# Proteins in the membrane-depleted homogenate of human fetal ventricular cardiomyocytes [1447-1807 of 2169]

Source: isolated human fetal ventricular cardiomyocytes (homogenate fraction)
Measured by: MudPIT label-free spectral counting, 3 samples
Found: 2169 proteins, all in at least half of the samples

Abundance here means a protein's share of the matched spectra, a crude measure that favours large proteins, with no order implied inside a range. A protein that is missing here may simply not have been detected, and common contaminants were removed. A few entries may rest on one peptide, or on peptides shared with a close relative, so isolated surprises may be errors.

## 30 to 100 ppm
gene name	protein name
AAK1	AP2-associated protein kinase 1
ABCE1	ATP-binding cassette sub-family E member 1
ABHD14B	Putative protein-lysine deacylase ABHD14B
ACACA	Acetyl-CoA carboxylase 1
ACSL1	Long-chain-fatty-acid--CoA ligase 1
ADAR	Double-stranded RNA-specific adenosine deaminase
ADCY5	Adenylate cyclase type 5
AGK	Acylglycerol kinase, mitochondrial
ALDH16A1	Aldehyde dehydrogenase family 16 member A1
ALDH3A2	Aldehyde dehydrogenase family 3 member A2
AP1G1	AP-1 complex subunit gamma-1
AP3D1	AP-3 complex subunit delta-1
ARAP3	Arf-GAP with Rho-GAP domain, ANK repeat and PH domain-containing protein 3
ARFGEF2	Brefeldin A-inhibited guanine nucleotide-exchange protein 2
ARFIP1	Arfaptin-1
ARHGAP17	Rho GTPase-activating protein 17
ARHGDIB	Rho GDP-dissociation inhibitor 2
ARHGEF1	Rho guanine nucleotide exchange factor 1
ARL6IP5	PRA1 family protein 3
ARVCF	Splicing regulator ARVCF
ASH2L	Set1/Ash2 histone methyltransferase complex subunit ASH2
ASS1	Argininosuccinate synthase
ATAD3A	ATPase family AAA domain-containing protein 3A
ATP5F1D	ATP synthase F(1) complex subunit delta, mitochondrial
ATP5MK	ATP synthase F(0) complex subunit k, mitochondrial
B2M	Beta-2-microglobulin
BACC1	BPTF-associated chromatin complex component 1
BDH1	D-beta-hydroxybutyrate dehydrogenase, mitochondrial
BLMH	Bleomycin hydrolase
BLVRA	Biliverdin reductase A
BPHL	Serine hydrolase BPHL
BUB3	Mitotic checkpoint protein BUB3
BZW2	eIF5-mimic protein 1
C8orf82	UPF0598 protein C8orf82
CAND2	Cullin-associated NEDD8-dissociated protein 2
CARS2	Probable cysteine--tRNA ligase, mitochondrial
CAVIN4	Caveolae-associated protein 4
CBR4	3-oxoacyl-[acyl-carrier-protein] reductase
CCAR1	Cell division cycle and apoptosis regulator protein 1
CELF1	CUGBP Elav-like family member 1
CLTB	Clathrin light chain B
CMBL	Carboxymethylenebutenolidase homolog
CNBP	CCHC-type zinc finger nucleic acid binding protein
CNOT11	CCR4-NOT transcription complex subunit 11
CNOT2	CCR4-NOT transcription complex subunit 2
CNP	2',3'-cyclic-nucleotide 3'-phosphodiesterase
COMMD8	COMM domain-containing protein 8
COPE	Coatomer subunit epsilon
COPG2	Coatomer subunit gamma-2
COPS5	COP9 signalosome complex subunit 5
CORO6	Coronin-6
CPOX	Oxygen-dependent coproporphyrinogen-III oxidase, mitochondrial
CPT1A	Carnitine O-palmitoyltransferase 1, liver isoform
CPVL	Probable serine carboxypeptidase CPVL
CRADD	Death domain-containing protein CRADD
CRMP1	Dihydropyrimidinase-related protein 1
CTBP2	C-terminal-binding protein 2
CTCF	Transcriptional repressor CTCF
CTNNBL1	Beta-catenin-like protein 1
CTPS1	CTP synthase 1
CTPS2	CTP synthase 2
CTSC	Dipeptidyl peptidase 1
CTSL	Procathepsin L
CTSZ	Cathepsin Z
CUL5	Cullin-5
CUL7	Cullin-7
CUTA	Protein CutA
D2HGDH	D-2-hydroxyglutarate dehydrogenase, mitochondrial
DAAM1	Disheveled-associated activator of morphogenesis 1
DBNL	Drebrin-like protein
DDAH1	N(G),N(G)-dimethylarginine dimethylaminohydrolase 1
DDX3Y	ATP-dependent RNA helicase DDX3Y
DEK	Protein DEK
DHTKD1	2-oxoadipate dehydrogenase complex component E1
DIP2B	Disco-interacting protein 2 homolog B
DKC1	H/ACA ribonucleoprotein complex subunit DKC1
DNAJB5	DnaJ homolog subfamily B member 5
DNAJC11	DnaJ homolog subfamily C member 11
DOCK9	Dedicator of cytokinesis protein 9
DPP9	Dipeptidyl peptidase 9
DPY19L1	Protein C-mannosyl-transferase DPY19L1
DPY30	Protein dpy-30 homolog
DYRK1A	Dual specificity tyrosine-phosphorylation-regulated kinase 1A
EEA1	Early endosome antigen 1
EFL1	Elongation factor-like GTPase 1
EIF1B	Eukaryotic translation initiation factor 1b
EIF2A	Eukaryotic translation initiation factor 2A
EIF2S1	Eukaryotic translation initiation factor 2 subunit 1
EIF3K	Eukaryotic translation initiation factor 3 subunit K
EIF4H	Eukaryotic translation initiation factor 4H
EIPR1	EARP and GARP complex-interacting protein 1
ELP3	Elongator complex protein 3
ENAH	Protein enabled homolog
ENDOG	Endonuclease G, mitochondrial
EP400	E1A-binding protein p400
EPB41	Protein 4.1
EPB41L1	Band 4.1-like protein 1
EPHX1	Epoxide hydrolase 1
EPHX2	Bifunctional epoxide hydrolase 2
ERGIC1	Endoplasmic reticulum-Golgi intermediate compartment protein 1
ERI3	ERI1 exoribonuclease 3
ERMP1	Endoplasmic reticulum metallopeptidase 1
ESAM	Endothelial cell-selective adhesion molecule
ETHE1	Persulfide dioxygenase ETHE1, mitochondrial
EWSR1	RNA-binding protein EWS
EXOC1	Exocyst complex component 1
FAF1	FAS-associated factor 1
FAHD1	Oxaloacetate tautomerase FAHD1, mitochondrial
FARSB	Phenylalanine--tRNA ligase beta subunit
FBN2	Fibrillin-2
FEN1	Flap endonuclease 1
FKBP2	Peptidyl-prolyl cis-trans isomerase FKBP2
FLAD1	FAD synthase
FLOT1	Flotillin-1
FN3KRP	Ketosamine-3-kinase
FNTA	Protein farnesyltransferase/geranylgeranyltransferase type-1 subunit alpha
FXR2	RNA-binding protein FXR2
GAMT	Guanidinoacetate N-methyltransferase
GATA4	Transcription factor GATA-4
GEMIN4	Gem-associated protein 4
GFUS	GDP-L-fucose synthase
GGH	Gamma-glutamyl hydrolase
GIMAP4	GTPase IMAP family member 4
GLRX	Glutaredoxin-1
GLYR1	Cytokine-like nuclear factor N-PAC
GMDS	GDP-mannose 4,6 dehydratase
GOLIM4	Golgi integral membrane protein 4
GPD1L	Glycerol-3-phosphate dehydrogenase 1-like protein
GPHN	Gephyrin
GPX1	Glutathione peroxidase 1
GPX4	Phospholipid hydroperoxide glutathione peroxidase GPX4
GSTO1	Glutathione S-transferase omega-1
GSTZ1	Maleylacetoacetate isomerase
GTPBP1	GTP-binding protein 1
GUCY1B1	Guanylate cyclase soluble subunit beta-1
H6PD	GDH/6PGL endoplasmic bifunctional protein
HDAC6	Protein deacetylase HDAC6
HDHD2	Haloacid dehalogenase-like hydrolase domain-containing protein 2
HDHD3	Haloacid dehalogenase-like hydrolase domain-containing protein 3
HEBP1	Heme-binding protein 1
HECW2	E3 ubiquitin-protein ligase HECW2
HGS	Hepatocyte growth factor-regulated tyrosine kinase substrate
HINT2	Adenosine 5'-monophosphoramidase HINT2
HLA-A	HLA class I histocompatibility antigen, A alpha chain
HMOX2	Heme oxygenase 2
HNMT	Histamine N-methyltransferase
HSF1	Heat shock factor protein 1
HTRA2	Serine protease HTRA2, mitochondrial
HTT	Huntingtin
IDE	Insulin-degrading enzyme
IGF2R	Cation-independent mannose-6-phosphate receptor
IMPA1	Inositol monophosphatase 1
INPPL1	Phosphatidylinositol 3,4,5-trisphosphate 5-phosphatase 2
IST1	IST1 homolog
ITGA2	Integrin alpha-2
ITGB1BP2	Integrin beta-1-binding protein 2
KBTBD11	Kelch repeat and BTB domain-containing protein 11
KIF13A	Kinesin-like protein KIF13A
LAMTOR1	Ragulator complex protein LAMTOR1
LBR	Delta(14)-sterol reductase LBR
LCMT1	Leucine carboxyl methyltransferase 1
LEMD3	Inner nuclear membrane protein Man1
LETM1	Mitochondrial proton/calcium exchanger protein
LGALS3BP	Galectin-3-binding protein
LLGL1	Lethal(2) giant larvae protein homolog 1
LMF2	Lipase maturation factor 2
LMOD2	Leiomodin-2
LRRC14B	Leucine-rich repeat-containing protein 14B
LRRC40	Leucine-rich repeat-containing protein 40
LSM4	U6 snRNA-associated Sm-like protein LSm4
MAGED2	Melanoma-associated antigen D2
MAN2B1	Lysosomal alpha-mannosidase
MAOA	Amine oxidase [flavin-containing] A
MAP4K4	Mitogen-activated protein kinase kinase kinase kinase 4
MAT2B	Methionine adenosyltransferase 2 subunit beta
MCAM	Cell surface glycoprotein MUC18
MCTS1	Malignant T-cell-amplified sequence 1
MEMO1	Protein MEMO1
MIA3	Transport and Golgi organization protein 1 homolog
MOGS	Mannosyl-oligosaccharide glucosidase
MRPL15	Large ribosomal subunit protein uL15m
MRPL44	Large ribosomal subunit protein mL44
MRPL9	Large ribosomal subunit protein bL9m
MRPS22	Small ribosomal subunit protein mS22
MRPS28	Small ribosomal subunit protein bS1m
MSI2	RNA-binding protein Musashi homolog 2
MTDH	Protein LYRIC
MVP	Major vault protein
MYADM	Myeloid-associated differentiation marker
MYCBP2	E3 ubiquitin-protein ligase MYCBP2
MYDGF	Myeloid-derived growth factor
MYO18B	Unconventional myosin-XVIIIb
N4BP1	NEDD4-binding protein 1
NCK2	Cytoplasmic protein NCK2
NDUFA4	Cytochrome c oxidase subunit NDUFA4
NDUFB4	NADH dehydrogenase [ubiquinone] 1 beta subcomplex subunit 4
NDUFS4	NADH dehydrogenase [ubiquinone] iron-sulfur protein 4, mitochondrial
NFIC	Nuclear factor 1 C-type
NFU1	NFU1 iron-sulfur cluster scaffold homolog, mitochondrial
NIPSNAP3B	Protein NipSnap homolog 3B
NIT2	Omega-amidase NIT2
NMT1	Glycylpeptide N-tetradecanoyltransferase 1
NPEPL1	Probable aminopeptidase NPEPL1
NSDHL	Sterol-4-alpha-carboxylate 3-dehydrogenase, decarboxylating
NUBP1	Cytosolic Fe-S cluster assembly factor NUBP1
NUBP2	Cytosolic Fe-S cluster assembly factor NUBP2
NUBPL	Iron-sulfur cluster transfer protein NUBPL
NUDT16L1	Tudor-interacting repair regulator protein
NUP107	Nuclear pore complex protein Nup107
NUP85	Nuclear pore complex protein Nup85
OGA	Protein O-GlcNAcase
OSGEP	tRNA N6-adenosine threonylcarbamoyltransferase
OXSM	3-oxoacyl-[acyl-carrier-protein] synthase, mitochondrial
P4HA2	Prolyl 4-hydroxylase subunit alpha-2
PAPOLA	Poly(A) polymerase alpha
PARN	Poly(A)-specific ribonuclease PARN
PBK	Lymphokine-activated killer T-cell-originated protein kinase
PCNA	Proliferating cell nuclear antigen
PDCD10	Programmed cell death protein 10
PDE12	2',5'-phosphodiesterase 12
PDE1C	Dual specificity calcium/calmodulin-dependent 3',5'-cyclic nucleotide phosphodiesterase 1C
PDK2	[Pyruvate dehydrogenase (acetyl-transferring)] kinase isozyme 2, mitochondrial
PDLIM3	PDZ and LIM domain protein 3
PDP1	[Pyruvate dehydrogenase [acetyl-transferring]]-phosphatase 1, mitochondrial
PELP1	Proline-, glutamic acid- and leucine-rich protein 1
PEX19	Peroxisomal biogenesis factor 19
PGP	Glycerol-3-phosphate phosphatase
PGRMC1	Membrane-associated progesterone receptor component 1
PIGK	GPI-anchor transamidase
PLEKHA5	Pleckstrin homology domain-containing family A member 5
PLEKHA7	Pleckstrin homology domain-containing family A member 7
PLOD1	Procollagen-lysine,2-oxoglutarate 5-dioxygenase 1
PLPBP	Pyridoxal phosphate homeostasis protein
PLRG1	Pleiotropic regulator 1
PODXL	Podocalyxin
PPIH	Peptidyl-prolyl cis-trans isomerase H
PPM1G	Protein phosphatase 1G
PPP1R14B	Protein phosphatase 1 regulatory subunit 14B
PPP1R8	Nuclear inhibitor of protein phosphatase 1
PPP3CA	Protein phosphatase 3 catalytic subunit alpha
PPP5C	Serine/threonine-protein phosphatase 5
PPP6R2	Serine/threonine-protein phosphatase 6 regulatory subunit 2
PRKAA1	5'-AMP-activated protein kinase catalytic subunit alpha-1
PRKAG2	5'-AMP-activated protein kinase subunit gamma-2
PRMT1	Protein arginine N-methyltransferase 1
PRRC2C	Protein PRRC2C
PSMC2	26S proteasome regulatory subunit 7
PSMF1	Proteasome inhibitor PI31 subunit
PTDSS1	Phosphatidylserine synthase 1
PTER	N-acetyltaurine hydrolase
PTGR3	Prostaglandin reductase 3
QPRT	Nicotinate-nucleotide pyrophosphorylase [carboxylating]
RAB12	Ras-related protein Rab-12
RAB3GAP2	Rab3 GTPase-activating protein non-catalytic subunit
RAB5C	Ras-related protein Rab-5C
RABGAP1	Rab GTPase-activating protein 1
RABGGTA	Geranylgeranyl transferase type-2 subunit alpha
RAD50	DNA repair protein RAD50
RANBP3	Ran-binding protein 3
RAP1GDS1	Rap1 GTPase-GDP dissociation stimulator 1
RAVER1	Ribonucleoprotein PTB-binding 1
RBBP9	Serine hydrolase RBBP9
RBM12B	RNA-binding protein 12B
RFTN1	Raftlin
RHOA	Transforming protein RhoA
RHOC	Rho-related GTP-binding protein RhoC
RICTOR	Rapamycin-insensitive companion of mTOR
RNASEH2B	Ribonuclease H2 subunit B
RNF123	E3 ubiquitin-protein ligase RNF123
ROCK2	Rho-associated protein kinase 2
RPL17	Large ribosomal subunit protein uL22
RPL22	Large ribosomal subunit protein eL22
RPL27	Large ribosomal subunit protein eL27
RPL32	Large ribosomal subunit protein eL32
RPS16	Small ribosomal subunit protein uS9
RPS19	Small ribosomal subunit protein eS19
RPS4Y1	Small ribosomal subunit protein eS4, Y isoform 1
RRAGA	Ras-related GTP-binding protein A
RTRAF	RNA transcription, translation and transport factor protein
S100A11	Protein S100-A11
SAMD4A	Protein Smaug homolog 1
SAMM50	Sorting and assembly machinery component 50 homolog
SCFD1	Sec1 family domain-containing protein 1
SCRN2	Secernin-2
SEC24B	Protein transport protein Sec24B
SEC24D	Protein transport protein Sec24D
SEC61A2	Protein transport protein Sec61 subunit alpha isoform 2
SEPTIN10	Septin-10
SEPTIN8	Septin-8
SF3A2	Splicing factor 3A subunit 2
SF3A3	Splicing factor 3A subunit 3
SFXN1	Sideroflexin-1
SGCG	Gamma-sarcoglycan
SGTA	Small glutamine-rich tetratricopeptide repeat-containing protein alpha
SH3BGR	SH3 domain-binding glutamic acid-rich protein
SIAE	Sialate O-acetylesterase
SIN3A	Paired amphipathic helix protein Sin3a
SIPA1L2	Signal-induced proliferation-associated 1-like protein 2
SIRPA	Tyrosine-protein phosphatase non-receptor type substrate 1
SIRT3	NAD-dependent protein deacetylase sirtuin-3, mitochondrial
SLC12A2	Solute carrier family 12 member 2
SLC25A1	Tricarboxylate transport protein, mitochondrial
SLC25A24	Mitochondrial adenyl nucleotide antiporter SLC25A24
SLC2A4	Solute carrier family 2, facilitated glucose transporter member 4
SLTM	SAFB-like transcription modulator
SMAD4	Mothers against decapentaplegic homolog 4
SMARCA5	SWI/SNF-related matrix-associated actin-dependent regulator of chromatin subfamily A member 5
SMARCE1	SWI/SNF-related matrix-associated actin-dependent regulator of chromatin subfamily E member 1
SMC4	Structural maintenance of chromosomes protein 4
SNRPA	U1 small nuclear ribonucleoprotein A
SNTB2	Beta-2-syntrophin
SNX12	Sorting nexin-12
SNX3	Sorting nexin-3
SNX9	Sorting nexin-9
SPRYD4	SPRY domain-containing protein 4
SPTLC2	Serine palmitoyltransferase 2
SRPRA	Signal recognition particle receptor subunit alpha
SRSF1	Serine/arginine-rich splicing factor 1
SSBP1	Single-stranded DNA-binding protein, mitochondrial
STARD7	StAR-related lipid transfer protein 7, mitochondrial
STAT5B	Signal transducer and activator of transcription 5B
STBD1	Starch-binding domain-containing protein 1
STK39	STE20/SPS1-related proline-alanine-rich protein kinase
STXBP1	Syntaxin-binding protein 1
STXBP3	Syntaxin-binding protein 3
SUPT5H	Transcription elongation factor SPT5
SYMPK	Symplekin
SYPL1	Synaptophysin-like protein 1
TBCE	Tubulin-specific chaperone E
TCERG1	Transcription elongation regulator 1
TES	Testin
THBS1	Thrombospondin-1
THOP1	Thimet oligopeptidase
THUMPD1	THUMP domain-containing protein 1
TM9SF2	Transmembrane 9 superfamily member 2
TMEM205	Transmembrane protein 205
TMEM263	Transmembrane protein 263
TMX4	Thioredoxin-related transmembrane protein 4
TNNT1	Troponin T, slow skeletal muscle
TRMT10C	tRNA methyltransferase 10 homolog C
TRRAP	Transformation/transcription domain-associated protein
TSR1	Pre-rRNA-processing protein TSR1 homolog
TWF2	Twinfilin-2
TYMP	Thymidine phosphorylase
UBE4A	Ubiquitin conjugation factor E4 A
UBR1	E3 ubiquitin-protein ligase UBR1
UCHL1	Ubiquitin carboxyl-terminal hydrolase isozyme L1
UCHL3	Ubiquitin carboxyl-terminal hydrolase isozyme L3
UMPS	Uridine 5'-monophosphate synthase
UQCRB	Cytochrome b-c1 complex subunit 7
USP4	Ubiquitin carboxyl-terminal hydrolase 4
USP47	Ubiquitin carboxyl-terminal hydrolase 47
VPS36	Vacuolar protein-sorting-associated protein 36
WASHC5	WASH complex subunit 5
WBP2	WW domain-binding protein 2
WDR82	WD repeat-containing protein 82
XPO4	Exportin-4
XPO5	Exportin-5
XRCC1	DNA repair protein XRCC1
ZC3H4	Zinc finger CCCH domain-containing protein 4
ZNF512	Zinc finger protein 512